## Zea mays O-methyltransferase ZRP4 (A0A804MJF9)

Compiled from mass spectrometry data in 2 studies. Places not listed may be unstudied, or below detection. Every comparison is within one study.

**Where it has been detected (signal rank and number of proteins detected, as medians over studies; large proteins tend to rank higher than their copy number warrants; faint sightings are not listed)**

root  no. 210 of 1100 (2 studies, 180 to 250)
leaf  no. 580 of 1500 (1 study)

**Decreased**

PEG osmotic stress vs control in tolerant line, in leaves of popcorn maize seedlings of the osmotic-tolerant inbred line 1824-2: 5.4-fold (n=3)